BT_1493 N-acetyltransferase domain-containing protein, Bacteroides thetaiotaomicron

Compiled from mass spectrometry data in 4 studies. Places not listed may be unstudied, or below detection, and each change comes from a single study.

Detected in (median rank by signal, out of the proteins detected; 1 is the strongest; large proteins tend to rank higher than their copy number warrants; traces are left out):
- cultured cells (Bacteroides thetaiotaomicron with Agathobacter rectalis)  rank 430 of 2000 (1 study)
- cultured cells  rank 560 of 1900 (4 studies, 360 to 660)

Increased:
- BT1221 (G6PDH) deletion vs wild type — whole cells of Bacteroides thetaiotaomicron VPI-5482 — 2.6x (n=6)
- rokA (glucokinase) deletion vs wild type — whole cells of Bacteroides thetaiotaomicron VPI-5482 — 1.9x (n=5)

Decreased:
- yeast protein vs glucose as sole carbon source — Bacteroides thetaiotaomicron VPI-5482 cultures in minimal medium — 3.4x (n=3)